Hibch – 3-hydroxyisobutyryl-CoA hydrolase, mitochondrial in Mus musculus (entries 1 to 223 of 447)

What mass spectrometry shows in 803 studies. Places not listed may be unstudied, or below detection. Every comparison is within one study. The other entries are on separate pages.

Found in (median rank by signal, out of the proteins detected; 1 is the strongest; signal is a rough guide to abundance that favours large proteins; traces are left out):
- adipose tissue	#210 of 6500 (1 study)
- brown adipose tissue	#170 of 3800 (12 studies, middle half 130 to 210)
- gonadal adipose tissue	#220 of 6400 (1 study)
- left ventricle	#220 of 4600 (7 studies, 55 to 300)
- right ventricle	#230 of 4800 (4 studies, 200 to 280)
- left atrium	#260 of 5300 (2 studies, 230 to 290)
- heart infarct border zone	#220 of 2900 (1 study)
- right atrium	#300 of 5500 (2 studies, 250 to 350)
- cardiomyocytes	#180 of 1600 (4 studies, 150 to 320)
- heart left ventricle	#230 of 2500 (8 studies, middle half 160 to 280)
- heart	#290 of 3300 (39 studies, middle half 230 to 330)
- diaphragm	#390 of 6100 (1 study)
- sperm	#330 of 4200 (3 studies, 250 to 490)
- epididymal white adipose tissue	#360 of 4800 (5 studies, 310 to 600)
- type II pneumocytes	#210 of 1600 (1 study)
- subcutaneous white adipose tissue	#410 of 6100 (3 studies, 260 to 470)
- skeletal muscle fibers	#230 of 1800 (1 study)
- gastric epithelial cells	#370 of 4400 (1 study)
- primary neurons	#560 of 9200 (1 study)
- rectus femoris muscle	#300 of 2700 (1 study)
- submandibular gland	#370 of 3900 (1 study)
- muscle	#370 of 3500 (2 studies, 260 to 470)
- hepatocytes	#380 of 3600 (6 studies, 270 to 1000)
- liver	#420 of 4500 (97 studies, middle half 340 to 650)
- kidney tubules	#510 of 6100 (2 studies, 470 to 540)
- soleus muscle	#380 of 3500 (8 studies, middle half 270 to 480)
- N9 microglia	#540 of 6300 (1 study)
- lacrimal gland	#260 of 1500 (1 study)
- kidney	#490 of 4800 (28 studies, middle half 380 to 640)
- alveolar type 2 cells	#440 of 3700 (1 study)
- subcutaneous adipose tissue	#570 of 6200 (2 studies, 260 to 880)
- pancreas	#510 of 4800 (4 studies, 330 to 650)
- midbrain	#550 of 5100 (1 study)
- gonadal white adipocytes	#690 of 7600 (1 study)
- sublingual gland	#500 of 3900 (1 study)
- large intestine	#690 of 7300 (1 study)
- Purkinje cells	#420 of 2600 (1 study)
- stomach	#720 of 7700 (3 studies, 370 to 2100)
- muscle-tendon junction	#480 of 3400 (1 study)
- colon epithelium (Mus musculus with Citrobacter rodentium)	#660 of 6300 (1 study)
- primary hepatocytes	#590 of 4900 (2 studies, 350 to 820)
- extensor digitorum longus muscle	#510 of 3400 (2 studies, 340 to 670)
- visceral adipose tissue	#690 of 6300 (2 studies, 310 to 1100)
- skeletal muscle	#510 of 3200 (17 studies, middle half 370 to 740)
- E0771 cells	#740 of 6000 (1 study)
- cortical astrocytes	#780 of 6500 (1 study)
- bone marrow	#760 of 6200 (3 studies, 660 to 2700)
- plantaris muscle	#170 of 300 (1 study)
- tendon	#610 of 3600 (1 study)
- gastrocnemius muscle	#530 of 2700 (7 studies, 380 to 690)
- astrocytes	#850 of 6800 (2 studies, 520 to 1200)
- tibialis anterior muscle	#450 of 1900 (4 studies, 350 to 850)
- reprogrammed hepatocytes	#640 of 3800 (1 study)
- thymus	#940 of 7800 (3 studies, 710 to 1600)
- quadriceps muscle	#600 of 3100 (3 studies, 320 to 720)
- colon epithelial cells	#820 of 5800 (4 studies, 430 to 1300)
- intestinal crypts	#700 of 4100 (1 study)
- hematopoietic stem cells	#790 of 4900 (2 studies, 760 to 820)
- forebrain	#810 of 4700 (2 studies, 630 to 1000)
- kidney (Mus musculus with Mouse kidney parvovirus)	#550 of 2100 (1 study)
- flexor digitorum brevis muscle	#500 of 1700 (1 study)
- NSC-34 cells	#980 of 6300 (1 study)
- thoracic aorta	#810 of 4400 (2 studies, 420 to 1200)
- colon enterocytes	#480 of 1500 (1 study)
- Y1 cells	#720 of 3400 (1 study)
- mini-oocytes	#960 of 6000 (1 study)
- thalamus	#890 of 5200 (2 studies, 760 to 1000)
- gonadal white adipose tissue	#400 of 1000 (1 study)
- cortex	#810 of 4200 (3 studies, 720 to 1200)
- KP-1 cells	#770 of 3600 (1 study)
- spinal cord stem cell cultures	#910 of 4900 (1 study)
- liver sinusoidal endothelial cells	#1100 of 6500 (1 study)
- aortic arch	#580 of 1900 (2 studies, 89 to 1100)
- neural stem cells	#840 of 4000 (3 studies, 460 to 4100)
- Hoxb8-derived neutrophils	#830 of 3900 (1 study)
- colon absorptive progenitor cells	#540 of 1600 (1 study)
- ventral tegmental area	#760 of 3200 (1 study)
- glomeruli	#1300 of 9700 (1 study)
- ovary	#1100 of 6900 (2 studies, 800 to 1500)
- brain endothelial cells	#910 of 4300 (5 studies, 500 to 1500)
- cortical cultures (Mus musculus with Human alphaherpesvirus 1)	#920 of 4100 (1 study)
- spinal cord neural stem cells	#1100 of 5400 (1 study)
- MIN6 cells	#1100 of 5600 (2 studies, 850 to 1400)
- colon crypt stem cells	#590 of 1600 (1 study)
- B16-F10 cells	#1300 of 7400 (1 study)
- cortical cultures	#970 of 4200 (1 study)
- pancreatic islets	#1200 of 5900 (5 studies, 890 to 1400)
- blood progenitor cells	#1400 of 8300 (1 study)
- triceps brachii muscle	#690 of 2000 (1 study)
- mixed forebrain culture	#900 of 3300 (1 study)
- distal colon	#1200 of 6000 (1 study)
- Hoxb8 progenitor cells	#1100 of 4800 (1 study)
- Hoxb8-derived macrophages	#1100 of 5100 (2 studies, 1000 to 1200)
- brain	#1100 of 4400 (43 studies, middle half 900 to 1600)
- LLC cells	#1200 of 5500 (1 study)
- spleen T cells	#930 of 3300 (1 study)
- prefrontal cortex	#1200 of 5600 (4 studies, 890 to 1500)
- kidney glomerulus	#1500 of 8800 (1 study)
- aorta	#980 of 3600 (5 studies, 860 to 1000)
- colon secretory progenitor cells	#560 of 1100 (1 study)
- kidney cortex	#690 of 1700 (2 studies, 400 to 970)
- hypothalamus	#1000 of 3900 (9 studies, middle half 890 to 1200)
- neural retina	#1300 of 6200 (2 studies, 850 to 1800)
- cortical thymic epithelial cells	#900 of 2900 (1 study)
- peritoneal macrophages	#1400 of 6800 (1 study)
- B16 cells	#1300 of 5600 (1 study)
- retina	#1000 of 3800 (14 studies, middle half 870 to 1700)
- hematopoietic progenitor cells	#1400 of 6600 (1 study)
- lung	#1300 of 5700 (19 studies, middle half 1000 to 1600)
- striatum	#1200 of 4900 (10 studies, middle half 900 to 1400)
- proximal colon	#1300 of 5900 (1 study)
- middle cerebral artery	#560 of 1100 (1 study)
- dorsal root ganglion	#1500 of 7900 (3 studies, 600 to 1700)
- hippocampus	#1100 of 4200 (43 studies, middle half 970 to 1500)
- hippocampal neurons	#1500 of 7300 (2 studies, 1200 to 1800)
- splenic red pulp macrophages	#1400 of 6400 (1 study)
- Paneth cells (Mus musculus with Salmonella enterica)	#1200 of 4600 (1 study)
- colon (Mus musculus with Citrobacter rodentium)	#1200 of 4700 (1 study)
- lung neutrophils	#1100 of 4000 (2 studies, 990 to 1200)
- olfactory bulb	#1100 of 3600 (3 studies, 1000 to 1400)
- preCFU-E bone marrow progenitors	#1200 of 4400 (1 study)
- peritoneal exudate cells	#1200 of 4700 (1 study)
- B cells	#1400 of 6000 (3 studies, 1200 to 1600)
- lymph node T cells	#1500 of 7000 (1 study)
- T cells	#1400 of 6100 (3 studies, 1000 to 3900)
- cultured hippocampal neurons	#1200 of 4400 (1 study)
- KPK cells	#1100 of 3700 (1 study)
- neuroblastoma tumor	#1700 of 8200 (2 studies, 1400 to 2000)
- paw skin	#1600 of 6900 (2 studies, 1300 to 1800)
- spinal cord macrophages	#1700 of 8400 (1 study)
- spleen	#1500 of 6600 (11 studies, middle half 1200 to 2500)
- Paneth cells	#1300 of 4600 (1 study)
- CD4+ T cells	#1600 of 6600 (8 studies, middle half 1300 to 2100)
- primary myoblasts	#1400 of 5000 (2 studies, 1200 to 1500)
- back skin	#1200 of 3600 (1 study)
- mesangial cells	#1100 of 3500 (1 study)
- circle of Willis	#1200 of 4000 (1 study)
- lung fibroblasts	#1600 of 7100 (1 study)
- cecum	#1300 of 4200 (1 study)
- hepatoma cells	#1800 of 8600 (1 study)
- superior mesenteric artery	#970 of 2400 (1 study)
- podocytes	#1500 of 5500 (2 studies, 1100 to 1900)
- monocytic MDSCs	#860 of 1900 (1 study)
- suprachiasmatic nucleus	#780 of 1500 (1 study)
- cerebellum	#1400 of 4500 (10 studies, middle half 970 to 1500)
- preMegE bone marrow progenitors	#1300 of 4200 (1 study)
- cerebral cortex	#1400 of 4500 (15 studies, middle half 960 to 1700)
- spleen B cells	#1600 of 5900 (2 studies, 1500 to 1600)
- sciatic nerve	#1600 of 6400 (5 studies, 760 to 1700)
- GT1-7 cells	#1300 of 3700 (1 study)
- immortalized macrophages	#1200 of 3400 (2 studies, 1000 to 1400)
- iKras PDAC cells	#1500 of 5100 (1 study)
- corpus callosum	#1500 of 5100 (2 studies, 1200 to 1700)
- prostate	#1200 of 3100 (2 studies, 980 to 1300)
- activated T cells	#1000 of 2300 (1 study)
- trachea	#750 of 1300 (1 study)
- bone marrow monocytes	#1300 of 4100 (1 study)
- small intestine	#1600 of 6000 (2 studies, 1100 to 2200)
- Th2 cells	#1800 of 7200 (2 studies, 1600 to 2000)
- intestinal epithelial cells	#1800 of 7300 (1 study)
- peritoneal mast cells	#1500 of 4700 (1 study)
- nucleus accumbens	#890 of 1700 (4 studies, 670 to 1000)
- kidney medullary cells	#1400 of 4200 (1 study)
- cerebral microvessels	#1000 of 2300 (1 study)
- BV-2 cells	#1700 of 6000 (5 studies, 1200 to 2100)
- NIH-3T3 cells	#1400 of 4100 (8 studies, middle half 1200 to 1900)
- round spermatids	#1700 of 6100 (2 studies, 1300 to 2200)
- small mesenteric artery	#720 of 1100 (1 study)
- testis	#1600 of 5200 (9 studies, middle half 1400 to 1800)
- activated B cells	#2000 of 7800 (2 studies, 1300 to 2700)
- marginal zone B cells	#1600 of 4900 (1 study)
- colon	#1300 of 3400 (11 studies, middle half 1200 to 1800)
- splenic marginal zone B cells	#1600 of 4900 (1 study)
- Hoxb8-FL cells	#1200 of 2600 (1 study)
- MH22a cells	#1800 of 6300 (1 study)
- IMG microglial cells	#2000 of 7700 (2 studies, 1600 to 2400)
- LM3 cells	#1700 of 5800 (1 study)
- liver-recruited macrophages	#1600 of 4600 (1 study)
- ventral mesencephalon	#880 of 1500 (1 study)
- dentate gyrus	#1400 of 3800 (2 studies, 1400 to 1500)
- aortic root	#1200 of 2400 (1 study)
- ileum	#1800 of 6100 (1 study)
- naive CD4+ T cells	#1400 of 3500 (4 studies, 730 to 2000)
- blastocyst	#1600 of 4400 (3 studies, 1500 to 2500)
- lens	#1300 of 3200 (1 study)
- glomerulus	#1600 of 4200 (5 studies, 890 to 2700)
- NCU10K cells	#1400 of 3600 (1 study)
- leukemia stem cells	#1900 of 6100 (2 studies, 1600 to 2100)
- spermatogonia	#2100 of 7300 (1 study)
- ML-1 cells	#2000 of 7000 (1 study)
- medial forebrain bundle	#940 of 1500 (1 study)
- Th17 cells	#1700 of 4600 (2 studies, 1500 to 1800)
- spinal cord	#1400 of 3300 (5 studies, 580 to 1400)
- lymph node fibroblastic reticular cells	#1300 of 2800 (1 study)
- frontal cortex	#1800 of 5400 (2 studies, 1700 to 1900)
- microglia	#1900 of 6000 (9 studies, middle half 1600 to 2000)
- spermatocytes	#2100 of 7000 (1 study)
- brainstem	#1400 of 3300 (1 study)
- medial prefrontal cortex	#1200 of 2400 (1 study)
- glomerular endothelial cells	#1600 of 4000 (1 study)
- cortical projection neurons	#940 of 1400 (1 study)
- macrophages	#1800 of 5500 (2 studies, 1700 to 2000)
- skin fibroblasts	#1800 of 5400 (1 study)
- reticulocytes	#1300 of 2700 (1 study)
- EpH4 cells	#1100 of 1800 (1 study)
- Hepa 1-6 cells	#2200 of 7800 (1 study)
- immortalized bone marrow-derived macrophages	#1700 of 4400 (5 studies, 1200 to 2300)
- bone marrow neutrophils	#1600 of 4000 (3 studies, 1400 to 2300)
- AML cells	#1900 of 5600 (1 study)
- lineage-negative bone marrow cells	#1600 of 4000 (1 study)
- hippocampal CA pyramidal cell layer	#1600 of 3800 (1 study)
- intestinal organoids	#1800 of 4600 (3 studies, 1500 to 2200)
- dentate gyrus granule cell layer	#1600 of 3700 (1 study)
- back skin dermis	#1100 of 1900 (1 study)
- pelvis	#2000 of 6100 (1 study)
- intestine	#2100 of 6000 (4 studies, 730 to 5000)
- calvaria	#1800 of 4600 (1 study)
- jejunum	#2000 of 5400 (3 studies, 1400 to 2100)
- cortico-hippocampal neurons	#1700 of 3800 (1 study)
- femur	#2100 of 6200 (1 study)
- ear dermis	#1200 of 2000 (1 study)
- mIMCD-3 cells	#1900 of 5100 (2 studies, 1700 to 2200)
- activated splenocytes	#1900 of 5000 (1 study)